== WFIKKN1 (WAP, Kazal, immunoglobulin, Kunitz and NTR domain-containing protein 1) in Homo sapiens [Q96NZ8] ==

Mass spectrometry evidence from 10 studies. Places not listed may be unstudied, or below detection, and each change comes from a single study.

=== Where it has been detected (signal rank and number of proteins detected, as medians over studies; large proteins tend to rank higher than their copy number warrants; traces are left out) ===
iPSC-derived midbrain progenitor cells  #4100 of 6700 (1 study)
HepG2 cells  #4700 of 8200 (1 study)
HT-1080 cells  #5100 of 8200 (1 study)

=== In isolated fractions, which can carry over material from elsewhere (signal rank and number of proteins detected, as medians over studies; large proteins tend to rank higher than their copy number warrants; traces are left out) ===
iPSC-derived cardiomyocytes, culture medium  #390 of 1500 (1 study)

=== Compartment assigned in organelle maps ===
mitochondrion (UniProt gives secreted)  NCI-H1975 cells

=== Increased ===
embryoid body differentiation vs undifferentiated stem cells — embryoid bodies differentiated from human H9 embryonic stem cells vs human H9 embryonic stem cells — 1.7-fold (n=3)
day 4 vs day 0 of neuronal differentiation — H9 human embryonic stem cells differentiating into induced neurons by NGN2 induction — 2.7-fold (n=2)
day 6 vs day 0 of neuronal differentiation — H9 human embryonic stem cells differentiating into induced neurons by NGN2 induction — 4-fold (n=2)
day 8 vs day 0 of neuronal differentiation — H9 human embryonic stem cells differentiating into induced neurons by NGN2 induction — 5.2-fold (n=2)
day 10 vs day 0 of neuronal differentiation — H9 human embryonic stem cells differentiating into induced neurons by NGN2 induction — 7.4-fold (n=2); this study has 4 more such comparisons
ATG12 knockout vs wild type — human H9 embryonic stem cell-derived induced neurons at day 20 of differentiation — 1.4-fold (n=4)
day 3 of neuronal differentiation vs undifferentiated iPSCs — human KOLF2.1J iPSCs differentiated into neurons in culture — 3.4-fold (n=5)
day 7 of neuronal differentiation vs undifferentiated iPSCs — human KOLF2.1J iPSCs differentiated into neurons in culture — 4.4-fold (n=5)
day 10 of neuronal differentiation vs undifferentiated iPSCs — human KOLF2.1J iPSCs differentiated into neurons in culture — 2.7-fold (n=5)
day 14 of neuronal differentiation vs undifferentiated iPSCs — human KOLF2.1J iPSCs differentiated into neurons in culture — 1.5-fold (n=5)
day 13 of differentiation vs day 0 iPSCs — human Ff-I01 iPSCs differentiated into hepatocyte-like cells in 2D culture — 2.3-fold (n=3)

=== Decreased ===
14 days of differentiation (PBS) vs undifferentiated — human neural stem cells differentiated in culture for 14 days vs human neural stem cells in culture — 1.6-fold (n=3)
day 1 vs day 0 of neuronal differentiation — H9 human embryonic stem cells differentiating into induced neurons by NGN2 induction — 1.9-fold (n=2)
day 17 of differentiation vs day 0 — human induced pluripotent stem cells differentiated into keratinocytes in culture — quantified only in Day 0 (n=5)
day 4 of differentiation vs day 0 iPSCs — human Ff-I01 iPSCs differentiated into hepatocyte-like cells in 2D culture — 5.7-fold (n=2)
day 7 of differentiation vs day 0 iPSCs — human Ff-I01 iPSCs differentiated into hepatocyte-like cells in 2D culture — 1.8-fold (n=3)
day 9 of differentiation vs day 0 iPSCs — human Ff-I01 iPSCs differentiated into hepatocyte-like cells in 2D culture — 1.7-fold (n=3)
day 17 of differentiation vs day 0 iPSCs — human Ff-I01 iPSCs differentiated into hepatocyte-like cells in 2D culture — 2.3-fold (n=2)
day 21 of differentiation vs day 0 iPSCs — human Ff-I01 iPSCs differentiated into hepatocyte-like cells in 2D culture — 4.7-fold (n=3)